== ZMO1365 – diguanylate cyclase in Zymomonas mobilis ==

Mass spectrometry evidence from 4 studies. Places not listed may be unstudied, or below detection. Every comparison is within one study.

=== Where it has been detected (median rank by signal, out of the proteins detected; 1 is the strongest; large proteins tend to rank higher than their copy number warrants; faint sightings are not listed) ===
- cultured cells  rank 930 of 1600 (3 studies, 780 to 1000)

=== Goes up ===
- cellobiose-adapted growth vs glucose growth — extracellular fraction (culture supernatant) of Zymomonas mobilis ZM4 expressing Caulobacter crescentus glycosyl hydrolase GH3 — 1.7-fold (n=3)

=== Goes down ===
- 50% hydrolysate vs minimal medium — Zymomonas mobilis ZM4 cultures grown anaerobically — 2.2-fold (n=3)